Pag1 Phosphoprotein associated with glycosphingolipid-enriched microdomains 1, Rattus norvegicus [Q9JM80]

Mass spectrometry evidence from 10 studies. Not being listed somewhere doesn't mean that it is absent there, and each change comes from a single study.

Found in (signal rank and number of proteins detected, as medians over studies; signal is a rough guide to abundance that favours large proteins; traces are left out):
- NR8383 cells [rank 2700 of 6000 (1 study)]
- cerebellar white matter [rank 3200 of 4900 (1 study)]
- lung [rank 4200 of 7600 (2 studies, 3400 to 5000)]
- heart [rank 4100 of 6500 (2 studies, 3700 to 4500)]
- hippocampus [rank 5000 of 8500 (2 studies, 4900 to 5000)]

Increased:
- hippocampus of 8.5-month-old male rats | NHE6 knockout vs wild type | 1.4x (n=7)

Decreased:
- membrane-enriched fraction of rat L6 myoblast cell line differentiated into myotubes | 3 days of differentiation vs undifferentiated myoblasts | 2.2x (n=3)
- membrane-enriched fraction of rat L6 myoblast cell line differentiated into myotubes | 7-day myotubes vs undifferentiated myoblasts | 3.2x (n=3)

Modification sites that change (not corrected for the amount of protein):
- S292 and/or S295 phosphorylation (Q9JM80): differentiated rat L6 myotubes | hyperosmotic stress vs untreated | 5.4x lower (n=3)